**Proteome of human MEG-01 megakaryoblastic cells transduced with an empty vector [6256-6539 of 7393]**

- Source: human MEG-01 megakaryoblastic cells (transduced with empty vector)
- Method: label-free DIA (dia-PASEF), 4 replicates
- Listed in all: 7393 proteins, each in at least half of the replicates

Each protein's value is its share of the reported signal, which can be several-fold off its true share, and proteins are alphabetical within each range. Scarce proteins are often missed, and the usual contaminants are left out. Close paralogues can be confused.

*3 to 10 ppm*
- AACS (Acetoacetyl-CoA synthetase) [Q86V21]
- ABAT (4-aminobutyrate aminotransferase, mitochondrial) [P80404]
- ABCG2 (Broad substrate specificity ATP-binding cassette transporter ABCG2) [Q9UNQ0]
- ABRAXAS1 (BRCA1-A complex subunit Abraxas 1) [Q6UWZ7]
- ACSS2 (Acetyl-coenzyme A synthetase, cytoplasmic) [Q9NR19]
- ACTMAP (Actin maturation protease) [Q5BKX5]
- ADAM28 (Disintegrin and metalloproteinase domain-containing protein 28) [Q9UKQ2]
- ADCY7 (Adenylate cyclase type 7) [P51828]
- AEBP2 (Zinc finger protein AEBP2) [Q6ZN18]
- AGA (N(4)-(beta-N-acetylglucosaminyl)-L-asparaginase) [P20933]
- ALKBH1 (Nucleic acid dioxygenase ALKBH1) [Q13686]
- ANKRD39 (Ankyrin repeat domain-containing protein 39) [Q53RE8]
- ANKRD50 (Ankyrin repeat domain-containing protein 50) [Q9ULJ7]
- ANKRD52 (Serine/threonine-protein phosphatase 6 regulatory ankyrin repeat subunit C) [Q8NB46]
- ANKRD54 (Ankyrin repeat domain-containing protein 54) [Q6NXT1]
- AP3M2 (AP-3 complex subunit mu-2) [P53677]
- AP5M1 (AP-5 complex subunit mu-1) [Q9H0R1]
- APLP2 (Amyloid beta precursor like protein 2) [Q06481]
- ARFRP1 (ADP-ribosylation factor-related protein 1) [Q13795]
- ARL13B (ADP-ribosylation factor-like protein 13B) [Q3SXY8]
- ARL5B (ADP-ribosylation factor-like protein 5B) [Q96KC2]
- ARL6 (ADP-ribosylation factor-like protein 6) [Q9H0F7]
- ARMC5 (Armadillo repeat-containing protein 5) [Q96C12]
- ARNT (Aryl hydrocarbon receptor nuclear translocator) [P27540]
- ATF6 (Cyclic AMP-dependent transcription factor ATF-6 alpha) [P18850]
- ATP11C (Phospholipid-transporting ATPase IG) [Q8NB49]
- ATP6V0D2 (V-type proton ATPase subunit d 2) [Q8N8Y2]
- B3GLCT (Beta-1,3-glucosyltransferase) [Q6Y288]
- B4GALT7 (Beta-1,4-galactosyltransferase 7) [Q9UBV7]
- BAK1 (Bcl-2 homologous antagonist/killer) [Q16611]
- BDH2 (Dehydrogenase/reductase SDR family member 6) [Q9BUT1]
- BICRA (BRD4-interacting chromatin-remodeling complex-associated protein) [Q9NZM4]
- BLTP2 (Bridge-like lipid transfer protein family member 2) [Q14667]
- BRPF3 (Bromodomain and PHD finger-containing protein 3) [Q9ULD4]
- BTBD9 (BTB/POZ domain-containing protein 9) [Q96Q07]
- C1GALT1 (Glycoprotein-N-acetylgalactosamine 3-beta-galactosyltransferase 1) [Q9NS00]
- C3orf38 (Uncharacterized protein C3orf38) [Q5JPI3]
- CABLES1 (CDK5 and ABL1 enzyme substrate 1) [Q8TDN4]
- CASKIN2 (Caskin-2) [Q8WXE0]
- CCDC186 (Coiled-coil domain-containing protein 186) [Q7Z3E2]
- CCDC61 (Centrosomal protein CCDC61) [Q9Y6R9]
- CDS2 (Phosphatidate cytidylyltransferase 2) [O95674]
- CENPE (Centromere-associated protein E) [Q02224]
- CENPH (Centromere protein H) [Q9H3R5]
- CENPI (Centromere protein I) [Q92674]
- CENPU (Centromere protein U) [Q71F23]
- CEP120 (Centrosomal protein of 120 kDa) [Q8N960]
- CFAP36 (Cilia- and flagella-associated protein 36) [Q96G28]
- CGREF1 (Cell growth regulator with EF hand domain protein 1) [Q99674]
- CHM/CHML (Rab proteins geranylgeranyltransferase component A 1) [P24386]
- CLCN5 (H(+)/Cl(-) exchange transporter 5) [P51795]
- CLK2 (Dual specificity protein kinase CLK2) [P49760]
- COX10 (Protoheme IX farnesyltransferase, mitochondrial) [Q12887]
- COX18 (Cytochrome c oxidase assembly protein COX18, mitochondrial) [Q8N8Q8]
- CPA3 (Mast cell carboxypeptidase A) [P15088]
- CPTP (Ceramide-1-phosphate transfer protein) [Q5TA50]
- CSPP1 (Centrosome and spindle pole-associated protein 1) [Q1MSJ5]
- CXXC5 (CXXC-type zinc finger protein 5) [Q7LFL8]
- CYP2U1 (Cytochrome P450 2U1) [Q7Z449]
- DDHD2 (Triacylglycerol hydrolase DDHD2) [O94830]
- DENND6A (Protein DENND6A) [Q8IWF6]
- DGKZ (Diacylglycerol kinase zeta) [Q13574]
- DHRS13 (Dehydrogenase/reductase SDR family member 13) [Q6UX07]
- DIPK2A (Divergent protein kinase domain 2A) [Q8NDZ4]
- DNAJB12 (DnaJ homolog subfamily B member 12) [Q9NXW2]
- DNAJC16 (DnaJ homolog subfamily C member 16) [Q9Y2G8]
- DNLZ (DNL-type zinc finger protein) [Q5SXM8]
- DNMT3A (DNA (cytosine-5)-methyltransferase 3A) [Q9Y6K1]
- DPH7 (Diphthine methyltransferase) [Q9BTV6]
- DSTYK (Dual serine/threonine and tyrosine protein kinase) [Q6XUX3]
- DUSP9 (Dual specificity protein phosphatase 9) [Q99956]
- DVL3 (Segment polarity protein dishevelled homolog DVL-3) [Q92997]
- EAPP (E2F-associated phosphoprotein) [Q56P03]
- ELAPOR2 (Endosome/lysosome-associated apoptosis and autophagy regulator family member 2) [A8MWY0]
- ELK1 (ETS domain-containing protein Elk-1) [P19419]
- ENO2 (Gamma-enolase) [P09104]
- EPB41L5 (Band 4.1-like protein 5) [Q9HCM4]
- EPN2 (Epsin-2) [O95208]
- ERCC4 (DNA repair endonuclease XPF) [Q92889]
- ERCC6 (DNA excision repair protein ERCC-6) [Q03468]
- ERO1B (ERO1-like protein beta) [Q86YB8]
- ETS2 (Protein C-ets-2) [P15036]
- FBXL15 (F-box/LRR-repeat protein 15) [Q9H469]
- FBXL20 (F-box/LRR-repeat protein 20) [Q96IG2]
- FEZ2 (Fasciculation and elongation protein zeta-2) [Q9UHY8]
- FIRRM (FIGNL1-interacting regulator of recombination and mitosis) [Q9NSG2]
- FLVCR1 (Choline/ethanolamine transporter FLVCR1) [Q9Y5Y0]
- FNBP1L (Formin-binding protein 1-like) [Q5T0N5]
- GBP1 (Guanylate-binding protein 1) [P32455]
- GDPGP1 (GDP-D-glucose phosphorylase 1) [Q6ZNW5]
- GIGYF1 (GRB10-interacting GYF protein 1) [O75420]
- GIMAP1 (GTPase IMAP family member 1) [Q8WWP7]
- GIPC3 (PDZ domain-containing protein GIPC3) [Q8TF64]
- GLT8D1 (Glycosyltransferase 8 domain-containing protein 1) [Q68CQ7]
- GORASP1 (Golgi reassembly-stacking protein 1) [Q9BQQ3]
- GPR107 (Protein GPR107) [Q5VW38]
- HACE1 (E3 ubiquitin-protein ligase HACE1) [Q8IYU2]
- HDAC10 (Polyamine deacetylase HDAC10) [Q969S8]
- HERC5 (E3 ISG15--protein ligase HERC5) [Q9UII4]
- HMG20B (SWI/SNF-related matrix-associated actin-dependent regulator of chromatin subfamily E member 1-related) [Q9P0W2]
- ICAM1 (Intercellular adhesion molecule 1) [P05362]
- ICAM3 (Intercellular adhesion molecule 3) [P32942]
- IFIH1 (Interferon-induced helicase C domain-containing protein 1) [Q9BYX4]
- IGF2BP1 (Insulin-like growth factor 2 mRNA-binding protein 1) [Q9NZI8]
- IL2RG (Cytokine receptor common subunit gamma) [P31785]
- JADE3 (Protein Jade-3) [Q92613]
- JMJD1C (Probable JmjC domain-containing histone demethylation protein 2C) [Q15652]
- KANSL1 (KAT8 regulatory NSL complex subunit 1) [Q7Z3B3]
- KAZN (Kazrin) [Q674X7]
- KBTBD2 (Kelch repeat and BTB domain-containing protein 2) [Q8IY47]
- KBTBD4 (Kelch repeat and BTB domain-containing protein 4) [Q9NVX7]
- KCNQ5 (Potassium voltage-gated channel subfamily KQT member 5) [Q9NR82]
- KCT2 (Keratinocyte-associated transmembrane protein 2) [Q8NC54]
- KEL (Kell blood group glycoprotein) [P23276]
- KIF1C (Kinesin-like protein KIF1C) [O43896]
- KIFBP (KIF-binding protein) [Q96EK5]
- KPTN (KICSTOR complex protein kaptin) [Q9Y664]
- L3MBTL2 (Lethal(3)malignant brain tumor-like protein 2) [Q969R5]
- LACC1 (Purine nucleoside phosphorylase LACC1) [Q8IV20]
- LAT2 (Linker for activation of T-cells family member 2) [Q9GZY6]
- LDLR (Low-density lipoprotein receptor) [P01130]
- LIMK2 (LIM domain kinase 2) [P53671]
- LIN54 (Protein lin-54 homolog) [Q6MZP7]
- LONP2 (Lon protease homolog 2, peroxisomal) [Q86WA8]
- LPXN (Leupaxin) [O60711]
- LRR1 (Leucine-rich repeat protein 1) [Q96L50]
- MANEA (Glycoprotein endo-alpha-1,2-mannosidase) [Q5SRI9]
- MAP3K3 (Mitogen-activated protein kinase kinase kinase 3) [Q99759]
- MAPK12 (Mitogen-activated protein kinase 12) [P53778]
- MAPKAP1 (Target of rapamycin complex 2 subunit MAPKAP1) [Q9BPZ7]
- MBNL3 (Muscleblind-like protein 3) [Q9NUK0]
- MBTD1 (MBT domain-containing protein 1) [Q05BQ5]
- MCAM (Cell surface glycoprotein MUC18) [P43121]
- MCRS1 (Microspherule protein 1) [Q96EZ8]
- MED7 (Mediator of RNA polymerase II transcription subunit 7) [O43513]
- MMRN1 (Multimerin-1) [Q13201]
- MND1 (Meiotic nuclear division protein 1 homolog) [Q9BWT6]
- MPP2 (MAGUK p55 subfamily member 2) [Q14168]
- MRM2 (rRNA methyltransferase 2, mitochondrial) [Q9UI43]
- MRTFA (Myocardin-related transcription factor A) [Q969V6]
- MSL1 (Male-specific lethal 1 homolog) [Q68DK7]
- MTSS2 (Protein MTSS 2) [Q765P7]
- MUTYH (Adenine DNA glycosylase) [Q9UIF7]
- NBEA (Neurobeachin) [Q8NFP9]
- NCOA2 (Nuclear receptor coactivator 2) [Q15596]
- NCOA6 (Nuclear receptor coactivator 6) [Q14686]
- NDE1 (Nuclear distribution protein nudE homolog 1) [Q9NXR1]
- NDST1 (Bifunctional heparan sulfate N-deacetylase/N-sulfotransferase 1) [P52848]
- NDUFC1 (NADH dehydrogenase [ubiquinone] 1 subunit C1, mitochondrial) [O43677]
- NFKBIA (NF-kappa-B inhibitor alpha) [P25963]
- NGRN (Neugrin) [Q9NPE2]
- NME4 (Nucleoside diphosphate kinase, mitochondrial) [O00746]
- NOCT (Nocturnin) [Q9UK39]
- NPEPL1 (Probable aminopeptidase NPEPL1) [Q8NDH3]
- NSRP1 (Nuclear speckle splicing regulatory protein 1) [Q9H0G5]
- NTAQ1 (Protein N-terminal glutamine amidohydrolase) [Q96HA8]
- OSBPL7 (Oxysterol-binding protein-related protein 7) [Q9BZF2]
- PABIR1 (PPP2R1A-PPP2R2A-interacting phosphatase regulator 1) [Q96E09]
- PAM (Peptidyl-glycine alpha-amidating monooxygenase) [P19021]
- PDP2 ([Pyruvate dehydrogenase [acetyl-transferring]]-phosphatase 2, mitochondrial) [Q9P2J9]
- PDPK1 (3-phosphoinositide-dependent protein kinase 1) [O15530]
- PEX16 (Peroxisomal membrane protein PEX16) [Q9Y5Y5]
- PEX26 (Peroxisome assembly protein 26) [Q7Z412]
- PFKFB2 (6-phosphofructo-2-kinase/fructose-2,6-bisphosphatase 2) [O60825]
- PGPEP1 (Pyroglutamyl-peptidase 1) [Q9NXJ5]
- PIAS1 (E3 SUMO-protein ligase PIAS1) [O75925]
- PLGRKT (Plasminogen receptor (KT)) [Q9HBL7]
- PLXNA1 (Plexin-A1) [Q9UIW2]
- POLD4 (DNA polymerase delta subunit 4) [Q9HCU8]
- POT1 (Protection of telomeres protein 1) [Q9NUX5]
- PPM1D (Protein phosphatase 1D) [O15297]
- PPP1R13B (Apoptosis-stimulating of p53 protein 1) [Q96KQ4]
- PRDM10 (PR domain zinc finger protein 10) [Q9NQV6]
- PRMT9 (Protein arginine N-methyltransferase 9) [Q6P2P2]
- PRNP (Major prion protein) [P04156]
- PSEN1 (Presenilin-1) [P49768]
- PSMC3IP (Homologous-pairing protein 2 homolog) [Q9P2W1]
- PTOV1 (Prostate tumor-overexpressed gene 1 protein) [Q86YD1]
- PTP4A3 (Protein tyrosine phosphatase type IVA 3) [O75365]
- PUSL1 (tRNA pseudouridine synthase-like 1) [Q8N0Z8]
- QSER1 (Glutamine and serine-rich protein 1) [Q2KHR3]
- RAB28 (Ras-related protein Rab-28) [P51157]
- RAB30 (Ras-related protein Rab-30) [Q15771]
- RAD18 (E3 ubiquitin-protein ligase RAD18) [Q9NS91]
- RAD51 (DNA repair protein RAD51 homolog 1) [Q06609]
- RAD9A (Cell cycle checkpoint control protein RAD9A) [Q99638]
- RB1CC1 (RB1-inducible coiled-coil protein 1) [Q8TDY2]
- RERE (Arginine-glutamic acid dipeptide repeats protein) [Q9P2R6]
- RFFL (E3 ubiquitin-protein ligase rififylin) [Q8WZ73]
- RHBDF2 (Inactive rhomboid protein 2) [Q6PJF5]
- RHOH (Rho-related GTP-binding protein RhoH) [Q15669]
- RILP (Rab-interacting lysosomal protein) [Q96NA2]
- RIN3 (Ras and Rab interactor 3) [Q8TB24]
- RNASEL (2-5A-dependent ribonuclease) [Q05823]
- RNF11 (RING finger protein 11) [Q9Y3C5]
- ROBO1 (Roundabout homolog 1) [Q9Y6N7]
- RPAP2 (Putative RNA polymerase II subunit B1 CTD phosphatase RPAP2) [Q8IXW5]
- RSPRY1 (RING finger and SPRY domain-containing protein 1) [Q96DX4]
- RUFY3 (Protein RUFY3) [Q7L099]
- SAP30L (Histone deacetylase complex subunit SAP30L) [Q9HAJ7]
- SECISBP2L (Selenocysteine insertion sequence-binding protein 2-like) [Q93073]
- SENP5 (Sentrin-specific protease 5) [Q96HI0]
- SENP8 (Sentrin-specific protease 8) [Q96LD8]
- SERGEF (Secretion-regulating guanine nucleotide exchange factor) [Q9UGK8]
- SGO2 (Shugoshin 2) [Q562F6]
- SH3KBP1 (SH3 domain-containing kinase-binding protein 1) [Q96B97]
- SIKE1 (Suppressor of IKBKE 1) [Q9BRV8]
- SLC12A9 (Solute carrier family 12 member 9) [Q9BXP2]
- SLC25A29 (Mitochondrial basic amino acids transporter) [Q8N8R3]
- SLC26A2 (Sulfate transporter) [P50443]
- SLC30A6 (Zinc transporter 6) [Q6NXT4]
- SLC35D1 (Nucleotide sugar transporter SLC35D1) [Q9NTN3]
- SLC38A2 (Sodium-coupled neutral amino acid symporter 2) [Q96QD8]
- SLC66A2 (Solute carrier family 66 member 2) [Q8N2U9]
- SLC7A6OS (Probable RNA polymerase II nuclear localization protein SLC7A6OS) [Q96CW6]
- SLCO4A1 (Solute carrier organic anion transporter family member 4A1) [Q96BD0]
- SMG6 (Telomerase-binding protein EST1A) [Q86US8]
- SMG7 (Nonsense-mediated mRNA decay factor SMG7) [Q92540]
- SNAP47 (Synaptosomal-associated protein 47) [Q5SQN1]
- SNRNP48 (U11/U12 small nuclear ribonucleoprotein 48 kDa protein) [Q6IEG0]
- SNX33 (Sorting nexin-33) [Q8WV41]
- SNX4 (Sorting nexin-4) [O95219]
- SORBS1 (Sorbin and SH3 domain-containing protein 1) [Q9BX66]
- SPAG1 (Sperm-associated antigen 1) [Q07617]
- SPARC (SPARC) [P09486]
- STARD3 (StAR-related lipid transfer protein 3) [Q14849]
- STIL (SCL-interrupting locus protein) [Q15468]
- STK11 (Serine/threonine-protein kinase STK11) [Q15831]
- STX11 (Syntaxin-11) [O75558]
- STYX (Serine/threonine/tyrosine-interacting protein) [Q8WUJ0]
- SUPT20H (Transcription factor SPT20 homolog) [Q8NEM7]
- TAF1C (TATA box-binding protein-associated factor RNA polymerase I subunit C) [Q15572]
- TAF4 (Transcription initiation factor TFIID subunit 4) [O00268]
- TARBP1 (tRNA (guanosine(18)-2'-O)-methyltransferase TARBP1) [Q13395]
- TBC1D12 (TBC1 domain family member 12) [O60347]
- TBC1D20 (TBC1 domain family member 20) [Q96BZ9]
- TBCEL (Tubulin-specific chaperone cofactor E-like protein) [Q5QJ74]
- TCEANC2 (Transcription elongation factor A N-terminal and central domain-containing protein 2) [Q96MN5]
- THAP11 (THAP domain-containing protein 11) [Q96EK4]
- THAP4 (Peroxynitrite isomerase THAP4) [Q8WY91]
- TLNRD1 (Talin rod domain-containing protein 1) [Q9H1K6]
- TM6SF1 (Transmembrane 6 superfamily member 1) [Q9BZW5]
- TMEM120B (Transmembrane protein 120B) [A0PK00]
- TMEM128 (Transmembrane protein 128) [Q5BJH2]
- TMEM65 (Transmembrane protein 65) [Q6PI78]
- TMF1 (TATA element modulatory factor) [P82094]
- TMLHE (Trimethyllysine dioxygenase, mitochondrial) [Q9NVH6]
- TNK2 (Activated CDC42 kinase 1) [Q07912]
- TNRC6A (Trinucleotide repeat-containing gene 6A protein) [Q8NDV7]
- TP53I3 (Quinone oxidoreductase PIG3) [Q53FA7]
- TREX1 (Three-prime repair exonuclease 1) [Q9NSU2]
- TRIB3 (Tribbles homolog 3) [Q96RU7]
- TRIM13 (E3 ubiquitin-protein ligase TRIM13) [O60858]
- TRIM4 (E3 ubiquitin-protein ligase TRIM4) [Q9C037]
- TRIO (Triple functional domain protein) [O75962]
- TRMT13 (tRNA:m(4)X modification enzyme TRM13 homolog) [Q9NUP7]
- TUBGCP6 (Gamma-tubulin complex component 6) [Q96RT7]
- TWNK (Twinkle mtDNA helicase) [Q96RR1]
- UBN2 (Ubinuclein-2) [Q6ZU65]
- UBXN8 (UBX domain-containing protein 8) [O00124]
- UIMC1 (BRCA1-A complex subunit RAP80) [Q96RL1]
- ULBP1 (UL16-binding protein 1) [Q9BZM6]
- UNC93B1 (Protein unc-93 homolog B1) [Q9H1C4]
- UPF3A (Regulator of nonsense transcripts 3A) [Q9H1J1]
- URGCP (Up-regulator of cell proliferation) [Q8TCY9]
- USP6NL (USP6 N-terminal-like protein) [Q92738]
- VPS37C (Vacuolar protein sorting-associated protein 37C) [A5D8V6]
- WDR20 (WD repeat-containing protein 20) [Q8TBZ3]
- WDR24 (GATOR2 complex protein WDR24) [Q96S15]
- XPA (DNA repair protein complementing XP-A cells) [P23025]
- YJU2B (Probable splicing factor YJU2B) [P13994]
- ZBTB2 (Zinc finger and BTB domain-containing protein 2) [Q8N680]
- ZBTB21 (Zinc finger and BTB domain-containing protein 21) [Q9ULJ3]
- ZBTB44 (Zinc finger and BTB domain-containing protein 44) [Q8NCP5]
- ZDHHC6 (Palmitoyltransferase ZDHHC6) [Q9H6R6]
- ZFAND5 (AN1-type zinc finger protein 5) [O76080]
- ZFYVE21 (Zinc finger FYVE domain-containing protein 21) [Q9BQ24]
- ZNF100 (Zinc finger protein 100) [Q8IYN0]
- ZNF281 (Zinc finger protein 281) [Q9Y2X9]
- ZNF292 (Zinc finger protein 292) [O60281]
- ZNF324 (Zinc finger protein 324A) [O75467]
- ZNF740 (Zinc finger protein 740) [Q8NDX6]
- ZNF770 (Zinc finger protein 770) [Q6IQ21]
- ZNFX1 (NFX1-type zinc finger-containing protein 1) [Q9P2E3]